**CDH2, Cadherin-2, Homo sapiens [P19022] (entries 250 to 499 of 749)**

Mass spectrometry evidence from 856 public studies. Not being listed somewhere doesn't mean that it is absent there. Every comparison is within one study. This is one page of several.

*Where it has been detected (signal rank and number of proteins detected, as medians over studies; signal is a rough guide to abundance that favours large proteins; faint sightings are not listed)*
* iPSC-derived neural stem cells (Homo sapiens with Zika virus)  rank 1000 of 1500 (1 study)
* HFF-1 cells  rank 1800 of 4700 (4 studies, 1000 to 2600)
* 2-cell embryo  rank 2100 of 6100 (1 study)
* cancer-associated fibroblasts  rank 2200 of 6700 (2 studies, 1900 to 2500)
* MRC-5 cells  rank 1900 of 4700 (2 studies, 1600 to 2100)
* WaGa cells (Homo sapiens with Merkel cell polyomavirus)  rank 1700 of 4200 (1 study)
* MelJuSo cells  rank 1900 of 5000 (2 studies, 1600 to 2300)
* dentate gyrus  rank 1900 of 4900 (1 study)
* PNT1A cells  rank 2000 of 5300 (1 study)
* liver spheroids  rank 2100 of 5900 (1 study)
* brainstem organoids  rank 1500 of 3000 (1 study)
* HK-2 cells (Homo sapiens with Severe acute respiratory syndrome coronavirus 2)  rank 1800 of 4300 (1 study)
* HCCLM3 cells  rank 2100 of 5800 (1 study)
* SK-N-BE(2)-C cells  rank 1900 of 4700 (1 study)
* bladder cancer cell lines  rank 1900 of 4900 (1 study)
* DKFZ-BT40 cells  rank 2100 of 5600 (1 study)
* paraganglioma  rank 1600 of 3500 (1 study)
* SNU-423 cells  rank 2200 of 6600 (1 study)
* Hep3B2.1-7 cells  rank 2200 of 6600 (1 study)
* Expi293F cells  rank 1600 of 3400 (1 study)
* HEK293 Flp-In cells  rank 2600 of 8400 (1 study)
* metastatic pancreatic ductal adenocarcinoma tumor  rank 2300 of 7000 (1 study)
* AC16 cells  rank 2200 of 6500 (2 studies, 1700 to 2800)
* HUVEC  rank 2200 of 6300 (6 studies, 1100 to 5100)
* mitral valve  rank 1500 of 3000 (1 study)
* EA.hy926 cells  rank 2500 of 7900 (2 studies, 1600 to 3400)
* renal proximal tubular epithelial cells (Homo sapiens with BK polyomavirus)  rank 2500 of 7500 (1 study)
* PEO1 cells  rank 2200 of 6300 (1 study)
* SCC61 cells  rank 1600 of 3300 (1 study)
* HEK293T cells  rank 2200 of 5800 (35 studies, middle half 1500 to 2800)
* T-REx-293 cells  rank 2400 of 7100 (2 studies, 2100 to 2700)
* foreskin fibroblasts  rank 2000 of 4900 (2 studies, 1000 to 3000)
* craniopharyngioma  rank 1700 of 3600 (1 study)
* A549 cells (Homo sapiens with Severe acute respiratory syndrome coronavirus 2)  rank 2200 of 6000 (2 studies, 1400 to 3000)
* mammary xenograft tumor (Homo sapiens with Mus musculus)  rank 2600 of 8100 (1 study)
* WI-38 cells  rank 1400 of 2500 (1 study)
* SGBS preadipocytes  rank 1500 of 2600 (1 study)
* SK-N-BE(2) cells (Homo sapiens with Human alphaherpesvirus 3)  rank 2200 of 5600 (1 study)
* dorsolateral prefrontal cortex  rank 1600 of 2800 (1 study)
* pancreatic stellate cells  rank 1900 of 4200 (1 study)
* SK-N-BE(2) cells  rank 2400 of 6600 (2 studies, 2100 to 2600)
* hepatocyte spheroids  rank 1700 of 3200 (3 studies, 1000 to 2200)
* LUHMES cells  rank 2000 of 4700 (2 studies, 1900 to 2100)
* SK-N-SH cells (Homo sapiens with Severe acute respiratory syndrome coronavirus 2)  rank 2000 of 4600 (1 study)
* renal proximal tubular epithelial cells  rank 2600 of 7500 (1 study)
* medulla oblongata  rank 1600 of 2900 (1 study)
* hCMEC/D3 cells  rank 2200 of 5500 (2 studies, 1500 to 2900)
* OMM2.3 cells  rank 1700 of 3300 (1 study)
* HepaRG cells  rank 1400 of 2200 (3 studies, 1000 to 1500)
* Ishikawa cells  rank 2500 of 6800 (1 study)
* NBL-S cells  rank 1900 of 3900 (1 study)
* trophectoderm stem cells  rank 1700 of 3000 (1 study)
* SUM159PT cells  rank 2300 of 5600 (5 studies, 620 to 3800)
* A549-ACE2 cells (Homo sapiens with Severe acute respiratory syndrome coronavirus 2)  rank 2200 of 5200 (1 study)
* aortic endothelial cells  rank 2900 of 8600 (1 study)
* intrahepatic cholangiocarcinoma cell lines  rank 1600 of 2700 (1 study)
* kidney cortex  rank 2100 of 4600 (2 studies, 1400 to 2800)
* differentiated neurons  rank 1800 of 3200 (1 study)
* A549-ACE2 cells  rank 2200 of 5100 (1 study)
* A549 cells  rank 2500 of 6500 (23 studies, middle half 1900 to 3100)
* HAP1 cells  rank 2600 of 7100 (11 studies, middle half 1800 to 3000)
* MKL-1 cells (Homo sapiens with Merkel cell polyomavirus)  rank 2000 of 3900 (1 study)
* neuroblastoma cells  rank 1900 of 3800 (1 study)
* A375R cells  rank 2400 of 5600 (1 study)
* iPSC-derived macrophages  rank 3000 of 9100 (1 study)
* KGN cells  rank 2000 of 4100 (3 studies, 1200 to 2300)
* mesenchymal stem cells  rank 2200 of 4800 (2 studies, 1300 to 3100)
* Huh7 xenograft tumor (Homo sapiens with Mus musculus)  rank 2100 of 4400 (1 study)
* lung microvascular endothelial cells  rank 2200 of 4600 (1 study)
* umbilical vein endothelial cells  rank 2500 of 6200 (2 studies, 1700 to 3300)
* bone marrow mesenchymal progenitor cells  rank 1900 of 3500 (1 study)
* A549 cells (Homo sapiens with Influenza A virus)  rank 3000 of 8600 (3 studies, 2300 to 4800)
* myoblasts (Homo sapiens with Zika virus)  rank 1800 of 3300 (1 study)
* bone marrow mesenchymal stromal cells  rank 2300 of 4800 (2 studies, 2000 to 2500)
* SU-DIPGXIII cells  rank 1700 of 2600 (1 study)
* adrenal gland  rank 2600 of 6300 (3 studies, 1200 to 2800)
* 3D bone model  rank 1900 of 3300 (1 study)
* MEG-01 cells  rank 2800 of 7300 (2 studies, 2200 to 3400)
* HaCaT cells  rank 3000 of 8400 (3 studies, 2900 to 3600)
* prostate cancer cells  rank 3000 of 8400 (2 studies, 1600 to 4500)
* T24 cells  rank 2900 of 7700 (2 studies, 2600 to 3300)
* embryoid bodies  rank 2900 of 7200 (1 study)
* brain endothelial cells  rank 3200 of 8500 (1 study)
* hepatocytes  rank 2300 of 4500 (5 studies, 1100 to 2900)
* K029A cells  rank 2800 of 6300 (1 study)
* pericytes (Homo sapiens with Severe acute respiratory syndrome coronavirus 2)  rank 2800 of 6500 (1 study)
* cardiac endothelial cells  rank 3200 of 8400 (1 study)
* A549-hACE2 cells  rank 2900 of 6700 (1 study)
* A549-hACE2 cells (Homo sapiens with Severe acute respiratory syndrome coronavirus 2)  rank 2900 of 6700 (1 study)
* 22Rv1 cells  rank 2500 of 5100 (3 studies, 1400 to 2700)
* SF188 cells  rank 1900 of 2800 (1 study)
* Mast97 cells  rank 3300 of 8700 (1 study)
* lung endothelial cells  rank 3300 of 8500 (1 study)
* HFF-1 cells (Homo sapiens with Monkeypox virus)  rank 2000 of 3000 (1 study)
* Ewing sarcoma cells  rank 3100 of 7300 (1 study)
* PeTa cells  rank 2200 of 3700 (1 study)
* SaOS-2 cells  rank 3100 of 7000 (1 study)
* pericytes (Homo sapiens with Human immunodeficiency virus 1 with Severe acute respiratory syndrome coronavirus 2)  rank 3000 of 6500 (1 study)
* induced pluripotent stem cells  rank 3300 of 7800 (10 studies, middle half 2900 to 4300)
* dermal microvascular endothelial cells  rank 3000 of 6700 (2 studies, 2700 to 3400)
* RH36 cells  rank 2400 of 4300 (1 study)
* Huh7 cells (Homo sapiens with MERS coronavirus)  rank 3100 of 6900 (1 study)
* bile duct  rank 2600 of 4600 (1 study)
* pancreatic islets  rank 2700 of 5200 (2 studies, 2300 to 3100)
* HMEC-1 cells  rank 2200 of 3300 (1 study)
* myoblasts  rank 2200 of 3400 (1 study)
* OVCAR-3 cells  rank 3600 of 8700 (2 studies, 2300 to 4800)
* brain microvascular endothelial cells  rank 2700 of 4900 (5 studies, 2500 to 3200)
* IMR-90 cells  rank 3300 of 7500 (1 study)
* HPNE cells  rank 2800 of 4900 (1 study)
* pancreatic duct-like organoids  rank 2800 of 5200 (2 studies, 1800 to 3900)
* Huh1 cells  rank 3000 of 5900 (2 studies, 2500 to 3500)
* SK-MEL-28 cells  rank 4100 of 11000 (1 study)
* blastocyst  rank 3000 of 5800 (1 study)
* pericytes  rank 3200 of 6500 (1 study)
* kidney endothelial cells  rank 3700 of 8500 (1 study)
* T-ALL cells  rank 3500 of 7500 (1 study)
* primary hepatocytes  rank 3000 of 5400 (2 studies, 2400 to 3600)
* HEK293A cells  rank 2700 of 4400 (1 study)
* HaCaT cells (Homo sapiens with Human alphaherpesvirus 1)  rank 3300 of 6600 (1 study)
* MAST109 cells  rank 3800 of 8700 (1 study)
* liver endothelial cells  rank 3800 of 8400 (1 study)
* CHME3 cells  rank 2600 of 3800 (1 study)
* NT2-D1 cells  rank 2900 of 4800 (1 study)
* KURAMOCHI cells  rank 3000 of 5100 (1 study)
* blood outgrowth endothelial cells  rank 3900 of 8300 (1 study)
* OVSAHO cells  rank 3000 of 5000 (1 study)
* Flp-In 293 cells  rank 3700 of 7700 (1 study)
* OPM-2 cells  rank 3900 of 8100 (1 study)
* melanoma cells  rank 3700 of 7400 (1 study)
* CD4+CCR6+ T cells  rank 3000 of 5000 (1 study)
* dental pulp stem cells  rank 2800 of 4400 (1 study)
* KG-1a cells  rank 3400 of 6000 (1 study)
* double-positive cells  rank 3300 of 5800 (1 study)
* HSMM-C3 cells  rank 2800 of 4100 (1 study)
* A549 cells (Homo sapiens with Human adenovirus C serotype 5)  rank 3300 of 5600 (1 study)
* aortic smooth muscle cells  rank 3300 of 5300 (1 study)
* MEL202 R625G-DEG cells  rank 4000 of 7900 (1 study)
* BT40 cells  rank 3100 of 4600 (1 study)
* KCNR cells  rank 4200 of 8700 (1 study)
* intracellular in epithelial cells (Pseudomonas aeruginosa with Homo sapiens)  rank 2900 of 4200 (1 study)
* liver metastasis  rank 3800 of 7000 (1 study)
* vertebra  rank 3500 of 5700 (1 study)
* ovarian tumor  rank 4000 of 7300 (3 studies, 1800 to 4200)
* neurons  rank 3500 of 5800 (1 study)
* ES-2 cells  rank 3400 of 4800 (1 study)
* LM3 cells  rank 3600 of 5300 (1 study)
* LP-1 cells  rank 4500 of 8100 (1 study)
* NCI-H929 cells  rank 4600 of 8500 (1 study)
* cultured adipocytes  rank 3900 of 6000 (1 study)
* NCI-H292 cells  rank 3900 of 6000 (1 study)
* lung  rank 4800 of 8800 (1 study)
* germinal vesicle oocytes  rank 4100 of 6000 (1 study)
* THP-1 cells  rank 4400 of 7100 (1 study)
* HCT116 cells  rank 5300 of 9900 (2 studies, 4800 to 5800)
* SKOV3-IP1 cells  rank 4300 of 6300 (1 study)
* SK-MEL-2 cells  rank 4900 of 8000 (1 study)
* cancer cell lines  rank 4700 of 7300 (1 study)
* MCF-7 cells  rank 5000 of 7800 (1 study)
* pancreatic neuroendocrine neoplasm  rank 4800 of 7000 (1 study)
* JJN-3 cells  rank 5300 of 8400 (1 study)
* Jurkat cells  rank 5200 of 7500 (1 study)
* NCI-H660 cells  rank 5900 of 9500 (1 study)
* LS180 cells  rank 6700 of 11000 (1 study)
* MDA-MB-468 cells  rank 7200 of 11000 (1 study)

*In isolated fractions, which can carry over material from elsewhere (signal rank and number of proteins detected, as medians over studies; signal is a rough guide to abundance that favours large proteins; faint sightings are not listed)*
* iPSC-derived cardiomyocytes, culture medium  rank 10 of 1500 (1 study)
* pancreatic stellate cells, cell surface  rank 15 of 1800 (1 study)
* OVCAR-8 cells, cell surface  rank 14 of 1300 (1 study)
* SH-SY5Y cells, cell surface  rank 26 of 2300 (1 study)
* iPSC-derived astrocytes, culture medium  rank 34 of 3100 (1 study)
* T128 cells, cell surface  rank 45 of 2800 (1 study)
* lung cancer cell lines, culture medium  rank 73 of 4100 (1 study)
* induced pluripotent stem cells, culture medium  rank 47 of 1600 (1 study)
* HF-TERT fibroblasts, cell surface (Homo sapiens with human cytomegalovirus)  rank 51 of 1700 (1 study)
* NCI-H2081 cells, culture medium  rank 52 of 1400 (1 study)
* RPE-1 cells, culture medium  rank 32 of 410 (1 study)
* fibroblasts, culture medium  rank 59 of 1300 (1 study)
* HEK293T cells, culture medium  rank 66 of 1600 (1 study)
* HaCaT cells, cell surface  rank 56 of 1100 (1 study)
* WI-26 fibroblasts, culture medium  rank 78 of 2000 (1 study)
* 1411H cells, culture medium  rank 58 of 990 (1 study)
* HFFF-TERT fibroblasts, cell surface  rank 89 of 1900 (2 studies, 81 to 97)
* cancer-associated fibroblasts, culture medium  rank 130 of 4100 (1 study)
* pancreatic cancer cell lines, cell surface  rank 130 of 3600 (1 study)
* RS4;11 cells, cell surface  rank 110 of 2600 (1 study)
* iPSC-derived astrocytes, extracellular vesicles  rank 140 of 3600 (1 study)
* iPSC-derived astrocytes, extracellular vesicles (Homo sapiens with JC polyomavirus)  rank 140 of 3600 (1 study)
* NB-19 cells, culture medium  rank 63 of 750 (1 study)
* ARPE-19 cells, early endosomes  rank 140 of 2600 (1 study)
* Kelly cells, culture medium  rank 71 of 690 (1 study)
* SH-SY5Y cells, plasma membrane  rank 190 of 4600 (1 study)
* Man-13 embryonic stem cells, culture medium  rank 140 of 2300 (1 study)
* lens, urea-insoluble fraction  rank 60 of 400 (1 study)
* HUVEC, culture medium  rank 170 of 3100 (1 study)
* HEK293 cells, culture medium  rank 140 of 1900 (2 studies, 33 to 240)
* cerebrospinal fluid, depleted of abundant proteins  rank 88 of 750 (3 studies, 78 to 130)
* tumoroids, culture medium  rank 91 of 760 (1 study)
* adipose-derived stem cells, culture medium  rank 88 of 700 (1 study)
* aqueous humor, depleted of abundant proteins  rank 77 of 530 (1 study)
* HCC4018 cells, culture medium  rank 130 of 1500 (1 study)
* SEM cells, cell surface  rank 170 of 2400 (1 study)
* glioblastoma cells, mitochondria-associated membranes  rank 310 of 7500 (1 study)
* pancreatic cancer cell lines, culture medium  rank 200 of 2900 (2 studies, 160 to 250)
* NB-EBC1 cells, plasma membrane  rank 270 of 5000 (1 study)
* blood vessel organoids, secretome  rank 88 of 510 (1 study)
* NBL-S cells, plasma membrane  rank 280 of 4800 (1 study)
* HS-5 cells, culture medium  rank 180 of 1900 (1 study)
* NLF cells, plasma membrane  rank 270 of 4300 (1 study)
* neuroblastoma xenograft, plasma membrane  rank 270 of 4300 (1 study)
* mesenchymal stem cells, culture medium  rank 130 of 950 (1 study)
* MHCC97L cells, culture medium  rank 160 of 1100 (1 study)
* bone marrow mesenchymal stromal cells, culture medium  rank 210 of 1900 (1 study)
* fetal cortex cerebroids, soluble ECM fraction  rank 260 of 2800 (1 study)
* cerebrospinal fluid, bead-enriched fraction  rank 150 of 880 (1 study)
* ASC52telo cells, extracellular vesicles  rank 310 of 3700 (1 study)
* endometrial stromal cells, culture medium  rank 130 of 620 (1 study)
* brain microvascular endothelial cells, culture medium  rank 230 of 1700 (1 study)
* blood serum, depleted of abundant proteins  rank 180 of 1100 (1 study)
* THP-1 cells, cell surface  rank 140 of 540 (1 study)
* glioblastoma cells, culture medium  rank 280 of 2300 (2 studies, 270 to 300)
* SK-N-BE(2)-C cells, plasma membrane  rank 410 of 4900 (1 study)
* PC-3 cells, membranes  rank 400 of 4600 (1 study)
* bone marrow mesenchymal stem cells, culture medium  rank 170 of 760 (2 studies, 160 to 180)
* fetal cortex cerebroids, insoluble extracellular matrix fraction  rank 300 of 2500 (1 study)
* SH-SY5Y cells, mitochondria  rank 330 of 3000 (1 study)
* Kelly cells, plasma membrane  rank 360 of 3400 (1 study)
* IMR-5 cells, plasma membrane  rank 420 of 4500 (1 study)
* pancreatic stellate cells, culture medium  rank 210 of 1100 (1 study)
* ARPE-19 cells, late endosomes  rank 320 of 2400 (1 study)
* PANC-1 cells, culture medium  rank 260 of 1600 (3 studies, 98 to 840)
* A549 cells, early endosomes (Homo sapiens with Influenza A virus)  rank 560 of 7400 (1 study)
* HEK293 cells, exported nanoparticle-condensate complexes  rank 330 of 2500 (1 study)
* blood plasma, depleted of abundant proteins  rank 280 of 1600 (3 studies, 100 to 460)
* fibroblasts, organelles  rank 570 of 6700 (1 study)
* fibroblasts, organelles (Homo sapiens with Murine respirovirus)  rank 570 of 6700 (1 study)
* HCT116 cells, culture medium  rank 360 of 2500 (1 study)
* liver, RIPA-insoluble fraction  rank 280 of 1600 (1 study)
* mesenchymal stromal cells, extracellular vesicles  rank 340 of 2200 (1 study)
* cerebral cortex, synaptosomes  rank 220 of 840 (1 study)
* cerebrospinal fluid, extracellular vesicles  rank 280 of 1300 (1 study)
* stem cells from human exfoliated deciduous teeth, culture medium  rank 370 of 2100 (1 study)
* HEK293T cells, lysosomes  rank 410 of 2600 (1 study)
* spinal cord, synaptoneurosomes  rank 600 of 5500 (1 study)
* HEK293T cells, extracellular vesicles  rank 400 of 2300 (4 studies, 210 to 610)
* U2OS cells, mitochondrial membranes  rank 500 of 3600 (1 study)
* RPE1 cells, chromatin  rank 560 of 4600 (1 study)
* neuroblastoma tumoroids, culture medium  rank 300 of 1200 (1 study)
* cardiac progenitor cells, extracellular vesicles  rank 320 of 1300 (1 study)
* HepG2 cells, mitochondria  rank 360 of 1700 (1 study)
* MCF10A cells, extracellular vesicles  rank 280 of 1000 (1 study)